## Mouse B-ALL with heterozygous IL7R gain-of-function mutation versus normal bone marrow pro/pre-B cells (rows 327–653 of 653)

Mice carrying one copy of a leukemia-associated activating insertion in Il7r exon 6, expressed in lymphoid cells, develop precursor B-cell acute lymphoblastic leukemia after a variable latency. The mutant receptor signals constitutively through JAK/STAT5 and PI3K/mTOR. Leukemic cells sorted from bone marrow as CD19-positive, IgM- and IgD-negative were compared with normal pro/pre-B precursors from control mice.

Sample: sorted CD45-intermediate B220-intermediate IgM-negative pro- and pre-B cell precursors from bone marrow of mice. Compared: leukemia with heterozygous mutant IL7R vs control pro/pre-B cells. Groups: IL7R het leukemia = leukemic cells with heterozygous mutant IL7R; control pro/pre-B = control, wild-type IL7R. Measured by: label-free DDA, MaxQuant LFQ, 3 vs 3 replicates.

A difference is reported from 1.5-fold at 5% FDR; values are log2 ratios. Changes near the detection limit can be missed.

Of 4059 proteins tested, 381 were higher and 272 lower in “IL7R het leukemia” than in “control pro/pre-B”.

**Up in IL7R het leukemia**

| gene | protein name | log2 fold change | same direction in |
| --- | --- | --- | --- |
| Pdlim5 | PDZ and LIM domain protein 5 | +0.9 | 3/3 |
| Lcp1 | Plastin-2 | +0.9 | 3/3 |
| Ebp | 3-beta-hydroxysteroid-Delta(8),Delta(7)-isomerase | +0.9 | 3/3 |
| Prrc1 | Protein PRRC1 | +0.9 | 3/3 |
| Chd1l | Chromodomain-helicase-DNA-binding protein 1-like | +0.9 | 3/3 |
| Gdpgp1 | GDP-D-glucose phosphorylase 1 | +0.9 | 3/3 |
| Dph1 | 2-(3-amino-3-carboxypropyl)histidine synthase subunit 1 | +0.9 | 3/3 |
| Hacd3 | Very-long-chain (3R)-3-hydroxyacyl-CoA dehydratase 3 | +0.9 | 3/3 |
| Rrp1b | Ribosomal RNA processing protein 1 homolog B | +0.9 | 3/3 |
| Ccnl1 | Cyclin-L1 | +0.9 | 3/3 |
| Ngdn | Neuroguidin | +0.9 | 3/3 |
| Cdk4 | Cyclin-dependent kinase 4 | +0.9 | 3/3 |
| Hsd17b11 | Estradiol 17-beta-dehydrogenase 11 | +0.9 | 3/3 |
| Wdr43 | WD repeat-containing protein 43 | +0.9 | 3/3 |
| Mical1 | [F-actin]-monooxygenase MICAL1 | +0.9 | 3/3 |
| Bdh1 | D-beta-hydroxybutyrate dehydrogenase, mitochondrial | +0.9 | 3/3 |
| Znf622 | Cytoplasmic 60S subunit biogenesis factor ZNF622 | +0.9 | 3/3 |
| Erlin1 | Erlin-1 | +0.9 | 3/3 |
| Rpl37a | Large ribosomal subunit protein eL43 | +0.9 | 3/3 |
| Sar1a | Small COPII coat GTPase SAR1A | +0.9 | 3/3 |
| Nol6 | Nucleolar protein 6 | +0.9 | 3/3 |
| Gtpbp10 | GTP-binding protein 10 | +0.9 | 3/3 |
| Parp9 | Protein mono-ADP-ribosyltransferase PARP9 | +0.9 | 3/3 |
| Gstp1/Gstp2 | Glutathione S-transferase P 1 | +0.9 | 3/3 |
| Rcl1 | RNA 3'-terminal phosphate cyclase-like protein | +0.9 | 3/3 |
| Brix1 | Ribosome biogenesis protein BRX1 homolog | +0.9 | 3/3 |
| Setd7 | Histone-lysine N-methyltransferase SETD7 | +0.9 | 2/2 |
| Setx | Probable helicase senataxin | +0.9 | 3/3 |
| Slc4a7 | Sodium bicarbonate cotransporter 3 | +0.9 | 3/3 |
| Dnajc17 | DnaJ homolog subfamily C member 17 | +0.9 | 3/3 |
| Urb1 | Nucleolar pre-ribosomal-associated protein 1 | +0.9 | 3/3 |
| Mrpl10 | Large ribosomal subunit protein uL10m | +0.9 | 3/3 |
| Bzw2 | eIF5-mimic protein 1 | +0.8 | 3/3 |
| Madd | MAP kinase-activating death domain protein | +0.8 | 3/3 |
| Pigu | GPI-anchor transamidase component PIGU | +0.8 | 3/3 |
| Imp4 | U3 small nucleolar ribonucleoprotein protein IMP4 | +0.8 | 3/3 |
| Gimap1 | GTPase IMAP family member 1 | +0.8 | 3/3 |
| Psd4 | PH and SEC7 domain-containing protein 4 | +0.8 | 2/2 |
| Sit1 | Signaling threshold-regulating transmembrane adapter 1 | +0.8 | 3/3 |
| Nol11 | Nucleolar protein 11 | +0.8 | 3/3 |
| Mtnd1 | NADH-ubiquinone oxidoreductase chain 1 | +0.8 | 3/3 |
| Snx9 | Sorting nexin-9 | +0.8 | 3/3 |
| Mtnd5 | NADH-ubiquinone oxidoreductase chain 5 | +0.8 | 3/3 |
| Utp15 | U3 small nucleolar RNA-associated protein 15 homolog | +0.8 | 3/3 |
| Esyt1 | Extended synaptotagmin-1 | +0.8 | 3/3 |
| Vim | Vimentin | +0.8 | 3/3 |
| Rrp9 | U3 small nucleolar RNA-interacting protein 2 | +0.8 | 3/3 |
| Pno1 | RNA-binding protein PNO1 | +0.8 | 3/3 |
| Gmds | GDP-mannose 4,6 dehydratase | +0.8 | 3/3 |
| Pigs | GPI-anchor transamidase component PIGS | +0.8 | 3/3 |
| Gpat3 | Glycerol-3-phosphate acyltransferase 3 | +0.8 | 3/3 |
| Trpv2 | Transient receptor potential cation channel subfamily V member 2 | +0.8 | 3/3 |
| Ahcyl1 | S-adenosylhomocysteine hydrolase-like protein 1 | +0.8 | 3/3 |
| Gsto1 | Glutathione S-transferase omega-1 | +0.8 | 3/3 |
| Ipo4 | Importin-4 | +0.8 | 3/3 |
| Tyms | Thymidylate synthase | +0.8 | 3/3 |
| Gars1 | Glycine--tRNA ligase | +0.8 | 3/3 |
| Fyttd1 | UAP56-interacting factor | +0.8 | 3/3 |
| Rpl10/Rpl10l | Large ribosomal subunit protein uL16 | +0.8 | 3/3 |
| Idi1 | Isopentenyl-diphosphate Delta-isomerase 1 | +0.8 | 3/3 |
| Rpl18a | Large ribosomal subunit protein eL20 | +0.8 | 3/3 |
| Mphosph10 | U3 small nucleolar ribonucleoprotein protein MPP10 | +0.8 | 3/3 |
| Hdac7 | Histone deacetylase 7 | +0.8 | 3/3 |
| Zng1 | Zinc-regulated GTPase metalloprotein activator 1 | +0.8 | 3/3 |
| Mybbp1a | Myb-binding protein 1A | +0.8 | 3/3 |
| Utp3 | Something about silencing protein 10 | +0.8 | 3/3 |
| Mtmr6 | Phosphatidylinositol-3,5-bisphosphate 3-phosphatase MTMR6 | +0.8 | 3/3 |
| Crip1 | Cysteine-rich protein 1 | +0.8 | 3/3 |
| Otud6b | Deubiquitinase OTUD6B | +0.8 | 3/3 |
| Rexo2 | Oligoribonuclease, mitochondrial | +0.8 | 3/3 |
| Larp1 | La-related protein 1 | +0.8 | 3/3 |
| Dph2 | 2-(3-amino-3-carboxypropyl)histidine synthase subunit 2 | +0.8 | 3/3 |
| Lta4h | Leukotriene A-4 hydrolase | +0.8 | 3/3 |
| Gng2 | Guanine nucleotide-binding protein G(I)/G(S)/G(O) subunit gamma-2 | +0.8 | 3/3 |
| Ddx56 | Probable ATP-dependent RNA helicase DDX56 | +0.8 | 3/3 |
| Ddx18 | ATP-dependent RNA helicase DDX18 | +0.8 | 3/3 |
| Me2 | NAD-dependent malic enzyme, mitochondrial | +0.8 | 3/3 |
| Klc1 | Kinesin light chain 1 | +0.8 | 3/3 |
| Bop1 | Ribosome biogenesis protein BOP1 | +0.8 | 3/3 |
| Cplx2 | Complexin-2 | +0.8 | 3/3 |
| Itgb2 | Integrin beta-2 | +0.8 | 3/3 |
| Ddx27 | Probable ATP-dependent RNA helicase DDX27 | +0.8 | 3/3 |
| Sipa1 | Signal-induced proliferation-associated protein 1 | +0.8 | 3/3 |
| Srpk1 | SRSF protein kinase 1 | +0.8 | 3/3 |
| Stau1 | Double-stranded RNA-binding protein Staufen homolog 1 | +0.8 | 3/3 |
| Utp6 | U3 small nucleolar RNA-associated protein 6 homolog | +0.8 | 3/3 |
| Ube2c | Ubiquitin-conjugating enzyme E2 C | +0.8 | 3/3 |
| Dcaf13 | DDB1- and CUL4-associated factor 13 | +0.8 | 3/3 |
| Bpnt1 | 3'(2'),5'-bisphosphate nucleotidase 1 | +0.8 | 3/3 |
| Ppt1 | Palmitoyl-protein thioesterase 1 | +0.8 | 3/3 |
| Man2b1 | Lysosomal alpha-mannosidase | +0.8 | 3/3 |
| Rbm19 | Probable RNA-binding protein 19 | +0.7 | 3/3 |
| Myl6 | Myosin light polypeptide 6 | +0.7 | 3/3 |
| Rtn3 | Reticulon-3 | +0.7 | 3/3 |
| Vasp | Vasodilator-stimulated phosphoprotein | +0.7 | 3/3 |
| Hint1 | Adenosine 5'-monophosphoramidase HINT1 | +0.7 | 3/3 |
| Rrp12 | RRP12-like protein | +0.7 | 3/3 |
| Gnpda2 | Glucosamine-6-phosphate deaminase 2 | +0.7 | 3/3 |
| Gstt2 | Glutathione S-transferase theta-2 | +0.7 | 3/3 |
| Heatr3 | HEAT repeat-containing protein 3 | +0.7 | 3/3 |
| Tbce | Tubulin-specific chaperone E | +0.7 | 3/3 |
| Fdps | Farnesyl pyrophosphate synthase | +0.7 | 3/3 |
| Aldh18a1 | Delta-1-pyrroline-5-carboxylate synthase | +0.7 | 3/3 |
| Ncf4 | Neutrophil cytosol factor 4 | +0.7 | 3/3 |
| Rpl19 | Large ribosomal subunit protein eL19 | +0.7 | 3/3 |
| Dstn | Destrin | +0.7 | 3/3 |
| Yrdc | Threonylcarbamoyl-AMP synthase | +0.7 | 3/3 |
| Cdkn2aipnl | CDKN2AIP N-terminal-like protein | +0.7 | 3/3 |
| Tbl3 | Transducin beta-like protein 3 | +0.7 | 3/3 |
| Mavs | Mitochondrial antiviral-signaling protein | +0.7 | 3/3 |
| Anxa4 | Annexin A4 | +0.7 | 3/3 |
| Rpl21 | Large ribosomal subunit protein eL21 | +0.7 | 3/3 |
| Epb41l4b | Band 4.1-like protein 4B | +0.7 | 3/3 |
| Abitram | Protein Abitram | +0.7 | 3/3 |
| Tnfaip8 | Tumor necrosis factor alpha-induced protein 8 | +0.7 | 3/3 |
| Lpxn | Leupaxin | +0.7 | 3/3 |
| Eno1 | Alpha-enolase | +0.7 | 3/3 |
| Nsun5 | 28S rRNA (cytosine-C(5))-methyltransferase | +0.7 | 3/3 |
| Ehd1 | EH domain-containing protein 1 | +0.7 | 3/3 |
| Ttll12 | Tubulin--tyrosine ligase-like protein 12 | +0.7 | 3/3 |
| Cnbp | CCHC-type zinc finger nucleic acid binding protein | +0.7 | 3/3 |
| Chchd6 | MICOS complex subunit Mic25 | +0.7 | 2/2 |
| Ptpn18 | Tyrosine-protein phosphatase non-receptor type 18 | +0.7 | 3/3 |
| Ncdn | Neurochondrin | +0.7 | 3/3 |
| Riox1 | Ribosomal oxygenase 1 | +0.7 | 3/3 |
| Wdr3 | WD repeat-containing protein 3 | +0.7 | 3/3 |
| Dpy30 | Protein dpy-30 homolog | +0.7 | 3/3 |
| Arhgef6 | Rho guanine nucleotide exchange factor 6 | +0.7 | 3/3 |
| Rpl36 | Large ribosomal subunit protein eL36 | +0.7 | 3/3 |
| Rps17 | Small ribosomal subunit protein eS17 | +0.7 | 3/3 |
| Plcg1 | 1-phosphatidylinositol 4,5-bisphosphate phosphodiesterase gamma-1 | +0.7 | 3/3 |
| Faim | Fas apoptotic inhibitory molecule 1 | +0.7 | 3/3 |
| Copg1 | Coatomer subunit gamma-1 | +0.7 | 3/3 |
| Psma2 | Proteasome subunit alpha type-2 | +0.7 | 3/3 |
| Bin2 | Bridging integrator 2 | +0.7 | 3/3 |
| Gls | Glutaminase kidney isoform, mitochondrial | +0.7 | 3/3 |
| Lgals1 | Galectin-1 | +0.7 | 3/3 |
| Fasn | Fatty acid synthase | +0.7 | 3/3 |
| Angel2 | Protein angel homolog 2 | +0.7 | 3/3 |
| Pigt | GPI-anchor transamidase component PIGT | +0.7 | 3/3 |
| Utp14a | U3 small nucleolar RNA-associated protein 14 homolog A | +0.7 | 3/3 |
| Nfkbib | NF-kappa-B inhibitor beta | +0.7 | 3/3 |
| Vps25 | Vacuolar protein-sorting-associated protein 25 | +0.7 | 3/3 |
| Vwa5a | von Willebrand factor A domain-containing protein 5A | +0.7 | 3/3 |
| Psmd7 | 26S proteasome non-ATPase regulatory subunit 7 | +0.7 | 3/3 |
| Trmt6 | tRNA (adenine(58)-N(1))-methyltransferase non-catalytic subunit TRM6 | +0.7 | 3/3 |
| Ehd2 | EH domain-containing protein 2 | +0.7 | 3/3 |
| Pus1 | Pseudouridylate synthase 1 homolog | +0.7 | 3/3 |
| Txn2 | Thioredoxin, mitochondrial | +0.7 | 3/3 |
| Nob1 | RNA-binding protein NOB1 | +0.7 | 3/3 |
| Tfrc | Transferrin receptor protein 1 | +0.7 | 3/3 |
| Cdc123 | Translation initiation factor eIF2 assembly protein | +0.7 | 3/3 |
| Hgh1 | Protein HGH1 homolog | +0.7 | 3/3 |
| Pes1 | Pescadillo homolog | +0.7 | 3/3 |
| Herc4 | Probable E3 ubiquitin-protein ligase HERC4 | +0.7 | 3/3 |
| Stk17b | Serine/threonine-protein kinase 17B | +0.7 | 3/3 |
| Uchl3/Uchl4 | Ubiquitin carboxyl-terminal hydrolase isozyme L3 | +0.7 | 3/3 |
| Ctss | Cathepsin S | +0.6 | 3/3 |
| Aimp2 | Aminoacyl tRNA synthase complex-interacting multifunctional protein 2 | +0.6 | 3/3 |
| Nop16 | Nucleolar protein 16 | +0.6 | 3/3 |
| Dnph1 | 5-hydroxymethyl-dUMP N-hydrolase | +0.6 | 3/3 |
| Tsr1 | Pre-rRNA-processing protein TSR1 homolog | +0.6 | 3/3 |
| Nol10 | Nucleolar protein 10 | +0.6 | 3/3 |
| Lsm5 | U6 snRNA-associated Sm-like protein LSm5 | +0.6 | 3/3 |
| Pdcd2 | Programmed cell death protein 2 | +0.6 | 3/3 |
| Mak16 | Protein MAK16 homolog | +0.6 | 3/3 |
| Dicer1 | Endoribonuclease Dicer | +0.6 | 3/3 |
| Mtpn | Myotrophin | +0.6 | 3/3 |
| Lap3 | Cytosol aminopeptidase | +0.6 | 3/3 |
| Lamtor5 | Ragulator complex protein LAMTOR5 | +0.6 | 3/3 |
| Ccz1 | Vacuolar fusion protein CCZ1 homolog | +0.6 | 3/3 |
| Ebna1bp2 | Probable rRNA-processing protein EBP2 | +0.6 | 3/3 |
| Rps27 | Small ribosomal subunit protein eS27 | +0.6 | 3/3 |
| Stat6 | Signal transducer and transcription activator 6 | +0.6 | 3/3 |
| Cnot7 | CCR4-NOT transcription complex subunit 7 | +0.6 | 3/3 |
| Glrx3 | Glutaredoxin-3 | +0.6 | 3/3 |
| Ptgr1 | Prostaglandin reductase 1 | +0.6 | 3/3 |
| Erap1 | Endoplasmic reticulum aminopeptidase 1 | +0.6 | 3/3 |
| Exoc3 | Exocyst complex component 3 | +0.6 | 3/3 |
| Pcmtd1 | Protein-L-isoaspartate O-methyltransferase domain-containing protein 1 | +0.6 | 3/3 |
| Cyp20a1 | Cytochrome P450 20A1 | +0.6 | 3/3 |
| Acy1 | Aminoacylase-1 | +0.6 | 3/3 |
| Snx27 | Sorting nexin-27 | +0.6 | 3/3 |
| Lnpep | Leucyl-cystinyl aminopeptidase | +0.6 | 3/3 |
| Cib1 | Calcium and integrin-binding protein 1 | +0.6 | 3/3 |
| Adsl | Adenylosuccinate lyase | +0.6 | 3/3 |
| Abcd3 | ATP-binding cassette sub-family D member 3 | +0.6 | 3/3 |
| Itpr3 | Inositol 1,4,5-trisphosphate-gated calcium channel ITPR3 | +0.6 | 3/3 |
| Ppp3r1 | Calcineurin subunit B type 1 | +0.6 | 3/3 |
| Rasal3 | RAS protein activator like-3 | +0.6 | 3/3 |
| Dohh | Deoxyhypusine hydroxylase | +0.6 | 3/3 |
| Larp4 | La-related protein 4 | +0.6 | 3/3 |
| Nop14 | Nucleolar protein 14 | +0.6 | 3/3 |
| Rrp7a | Ribosomal RNA-processing protein 7 homolog A | +0.6 | 3/3 |
| Mri1 | Methylthioribose-1-phosphate isomerase | +0.6 | 3/3 |
| Krr1 | KRR1 small subunit processome component homolog | +0.6 | 3/3 |
| Slc25a4 | ADP/ATP translocase 1 | +0.6 | 3/3 |
| Msi2 | RNA-binding protein Musashi homolog 2 | +0.6 | 3/3 |
| Rpl7l1 | Large ribosomal subunit protein uL30-like 1 | +0.6 | 3/3 |
| Mrto4 | mRNA turnover protein 4 homolog | +0.6 | 3/3 |
| Fam136a | Protein FAM136A | +0.6 | 3/3 |
| H6pd | GDH/6PGL endoplasmic bifunctional protein | +0.6 | 3/3 |
| Clptm1 | Putative lipid scramblase CLPTM1 | +0.6 | 3/3 |
| Sypl1 | Synaptophysin-like protein 1 | +0.6 | 3/3 |
| Slx9 | Ribosome biogenesis protein SLX9 homolog | +0.6 | 3/3 |
| Prkd2 | Serine/threonine-protein kinase D2 | +0.6 | 3/3 |
| Aldh1b1 | Aldehyde dehydrogenase X, mitochondrial | +0.6 | 3/3 |

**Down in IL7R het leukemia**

| gene | name | log2 fold change | same direction in |
| --- | --- | --- | --- |
| Ppp2r5a | Serine/threonine-protein phosphatase 2A 56 kDa regulatory subunit alpha isoform | -0.8 | 3/3 |
| Sgta | Small glutamine-rich tetratricopeptide repeat-containing protein alpha | -0.8 | 3/3 |
| Pou2f1 | POU domain, class 2, transcription factor 1 | -0.8 | 3/3 |
| Rmnd5a | E3 ubiquitin-protein ligase RMND5A | -0.8 | 3/3 |
| Pax5 | Paired box protein Pax-5 | -0.7 | 3/3 |
| Birc5 | Baculoviral IAP repeat-containing protein 5 | -0.7 | 3/3 |
| Sap130 | Histone deacetylase complex subunit SAP130 | -0.7 | 3/3 |
| Rfc1 | Replication factor C subunit 1 | -0.7 | 3/3 |
| H3c2 | Histone H3.2 | -0.7 | 3/3 |
| Ano6 | Anoctamin-6 | -0.7 | 3/3 |
| Sord | Sorbitol dehydrogenase | -0.7 | 3/3 |
| Grhpr | Glyoxylate reductase/hydroxypyruvate reductase | -0.7 | 3/3 |
| Dock8 | Dedicator of cytokinesis protein 8 | -0.7 | 3/3 |
| Myo18a | Unconventional myosin-XVIIIa | -0.7 | 3/3 |
| Mob2 | MOB kinase activator 2 | -0.7 | 3/3 |
| Dyrk1a | Dual specificity tyrosine-phosphorylation-regulated kinase 1A | -0.7 | 3/3 |
| Lrch4 | Leucine-rich repeat and calponin homology domain-containing protein 4 | -0.7 | 3/3 |
| Rab21 | Ras-related protein Rab-21 | -0.7 | 3/3 |
| Slc1a5 | Neutral amino acid transporter B(0) | -0.7 | 3/3 |
| Trim33 | E3 ubiquitin-protein ligase TRIM33 | -0.7 | 3/3 |
| Hsp90aa1 | Heat shock protein HSP 90-alpha | -0.7 | 3/3 |
| Msh2 | DNA mismatch repair protein Msh2 | -0.7 | 3/3 |
| Rnaseh2c | Ribonuclease H2 subunit C | -0.7 | 3/3 |
| Rfc3 | Replication factor C subunit 3 | -0.7 | 3/3 |
| Rftn1 | Raftlin | -0.7 | 3/3 |
| Rfc4 | Replication factor C subunit 4 | -0.7 | 3/3 |
| Nr2c2 | Nuclear receptor subfamily 2 group C member 2 | -0.7 | 3/3 |
| Ivd | Isovaleryl-CoA dehydrogenase, mitochondrial | -0.7 | 3/3 |
| Rsrc1 | Serine/Arginine-related protein 53 | -0.7 | 3/3 |
| Pou2af1 | POU domain class 2-associating factor 1 | -0.7 | 3/3 |
| Rprd1a | Regulation of nuclear pre-mRNA domain-containing protein 1A | -0.7 | 3/3 |
| Nmral1 | NmrA-like family domain-containing protein 1 | -0.7 | 3/3 |
| Gmeb1 | Glucocorticoid modulatory element-binding protein 1 | -0.7 | 2/2 |
| Zfp91 | E3 ubiquitin-protein ligase ZFP91 | -0.7 | 3/3 |
| Nck1 | SH2/SH3 adapter protein Nck1 | -0.7 | 3/3 |
| Creb1 | Cyclic AMP-responsive element-binding protein 1 | -0.7 | 3/3 |
| Aldh2 | Aldehyde dehydrogenase, mitochondrial | -0.7 | 3/3 |
| Lyn | Tyrosine-protein kinase Lyn | -0.7 | 3/3 |
| Hexb | Beta-hexosaminidase subunit beta | -0.7 | 3/3 |
| Lmnb1 | Lamin-B1 | -0.7 | 3/3 |
| Fmnl1 | Formin-like protein 1 | -0.7 | 3/3 |
| Dnaja3 | DnaJ homolog subfamily A member 3, mitochondrial | -0.7 | 3/3 |
| Ubqln2 | Ubiquilin-2 | -0.7 | 3/3 |
| Znf22 | Zinc finger protein 22 | -0.7 | 3/3 |
| Stk38 | Serine/threonine-protein kinase 38 | -0.7 | 3/3 |
| Fam76b | Protein FAM76B | -0.7 | 3/3 |
| Galk1 | Galactokinase | -0.7 | 3/3 |
| Cwc15 | Spliceosome-associated protein CWC15 homolog | -0.7 | 3/3 |
| Akap12 | A-kinase anchor protein 12 | -0.7 | 3/3 |
| Iqgap1 | Ras GTPase-activating-like protein IQGAP1 | -0.7 | 3/3 |
| Hells | Lymphocyte-specific helicase | -0.7 | 3/3 |
| Fiz1 | Flt3-interacting zinc finger protein 1 | -0.7 | 3/3 |
| Hexim1 | Protein HEXIM1 | -0.7 | 3/3 |
| Syk | Tyrosine-protein kinase SYK | -0.7 | 3/3 |
| Pan2 | PAN2-PAN3 deadenylation complex catalytic subunit Pan2 | -0.7 | 3/3 |
| Mecp2 | Methyl-CpG-binding protein 2 | -0.7 | 3/3 |
| Idh2 | Isocitrate dehydrogenase [NADP], mitochondrial | -0.7 | 3/3 |
| Dek | Protein DEK | -0.7 | 3/3 |
| Calm3/Calm2/Calm1 | Calmodulin-3 | -0.7 | 3/3 |
| H1-5 | Histone H1.5 | -0.7 | 3/3 |
| Zscan21 | Zinc finger and SCAN domain-containing protein 21 | -0.6 | 2/2 |
| Rabgef1 | Rab5 GDP/GTP exchange factor | -0.6 | 3/3 |
| Dctpp1 | dCTP pyrophosphatase 1 | -0.6 | 3/3 |
| Oxsm | 3-oxoacyl-[acyl-carrier-protein] synthase, mitochondrial | -0.6 | 3/3 |
| Pars2 | Probable proline--tRNA ligase, mitochondrial | -0.6 | 3/3 |
| Nt5c2 | Cytosolic purine 5'-nucleotidase | -0.6 | 3/3 |
| Ptma | Prothymosin alpha | -0.6 | 3/3 |
| Fkbp5 | Peptidyl-prolyl cis-trans isomerase FKBP5 | -0.6 | 3/3 |
| Gstm1 | Glutathione S-transferase Mu 1 | -0.6 | 3/3 |
| Brd3 | Bromodomain-containing protein 3 | -0.6 | 3/3 |
| Ptk2b | Protein-tyrosine kinase 2-beta | -0.6 | 3/3 |
| Kat8 | Histone acetyltransferase KAT8 | -0.6 | 3/3 |
| Bcr | Breakpoint cluster region protein | -0.6 | 3/3 |
| Nsd1 | Histone-lysine N-methyltransferase, H3 lysine-36 specific | -0.6 | 3/3 |
| Mdc1 | Mediator of DNA damage checkpoint protein 1 | -0.6 | 3/3 |
| Csrp1 | Cysteine and glycine-rich protein 1 | -0.6 | 3/3 |
| Kdm3a | Lysine-specific demethylase 3A | -0.6 | 3/3 |
| Myef2 | Myelin expression factor 2 | -0.6 | 3/3 |
| Acadvl | Very long-chain specific acyl-CoA dehydrogenase, mitochondrial | -0.6 | 3/3 |
| Hadh | Hydroxyacyl-coenzyme A dehydrogenase, mitochondrial | -0.6 | 3/3 |
| Tsg101 | Tumor susceptibility gene 101 protein | -0.6 | 3/3 |
| Pmf1 | Polyamine-modulated factor 1 | -0.6 | 3/3 |
| Terf2 | Telomeric repeat-binding factor 2 | -0.6 | 3/3 |
| Hmgb2 | High mobility group protein B2 | -0.6 | 3/3 |
| Znf48 | Zinc finger protein 48 | -0.6 | 3/3 |
| Mesd | LRP chaperone MESD | -0.6 | 3/3 |
| Rnaseh2b | Ribonuclease H2 subunit B | -0.6 | 3/3 |
| Gpx1 | Glutathione peroxidase 1 | -0.6 | 3/3 |
| Stag1 | Cohesin subunit SA-1 | -0.6 | 3/3 |
| Cd79b | B-cell antigen receptor complex-associated protein beta chain | -0.6 | 3/3 |
| Prim2 | DNA primase large subunit | -0.6 | 3/3 |
| Ppp1r2 | Protein phosphatase inhibitor 2 | -0.6 | 3/3 |
| Akr1b8 | Aldose reductase-related protein 2 | -0.6 | 3/3 |
| Ecsit | Evolutionarily conserved signaling intermediate in Toll pathway, mitochondrial | -0.6 | 3/3 |
| Top1 | DNA topoisomerase 1 | -0.6 | 3/3 |
| Fmr1 | Fragile X messenger ribonucleoprotein 1 | -0.6 | 3/3 |
| Hdgfl2 | Hepatoma-derived growth factor-related protein 2 | -0.6 | 3/3 |
| Mrpl34 | Large ribosomal subunit protein bL34m | -0.6 | 2/2 |
| Dsn1 | Kinetochore-associated protein DSN1 homolog | -0.6 | 3/3 |
| Ncoa2 | Nuclear receptor coactivator 2 | -0.6 | 3/3 |
| Brd8 | Bromodomain-containing protein 8 | -0.6 | 3/3 |
| Kif4 | Chromosome-associated kinesin KIF4 | -0.6 | 3/3 |
| Tbp/Tbpl2 | TATA-box-binding protein | -0.6 | 3/3 |
| Smarce1 | SWI/SNF-related matrix-associated actin-dependent regulator of chromatin subfamily E member 1 | -0.6 | 3/3 |
| Zcchc8 | Zinc finger CCHC domain-containing protein 8 | -0.6 | 3/3 |
| Dpf2 | Zinc finger protein ubi-d4 | -0.6 | 3/3 |
| Hsph1 | Heat shock protein 105 kDa | -0.6 | 3/3 |
| Lactb2 | Endoribonuclease LACTB2 | -0.6 | 3/3 |
| Itga4 | Integrin alpha-4 | -0.6 | 3/3 |
| Ube2h | Ubiquitin-conjugating enzyme E2 H | -0.6 | 3/3 |
| Nsrp1 | Nuclear speckle splicing regulatory protein 1 | -0.6 | 3/3 |
| Brd9 | Bromodomain-containing protein 9 | -0.6 | 3/3 |
| Lbr | Delta(14)-sterol reductase LBR | -0.6 | 3/3 |
| Fam32a | Protein FAM32A | -0.6 | 3/3 |
| Ctcf | Transcriptional repressor CTCF | -0.6 | 3/3 |
| Carhsp1 | Calcium-regulated heat stable protein 1 | -0.6 | 3/3 |
| Ercc6l | DNA excision repair protein ERCC-6-like | -0.6 | 3/3 |
| Ppp1r12a | Protein phosphatase 1 regulatory subunit 12A | -0.6 | 3/3 |
| Pts | 6-pyruvoyl tetrahydrobiopterin synthase | -0.6 | 3/3 |
| Spty2d1 | Protein SPT2 homolog | -0.6 | 3/3 |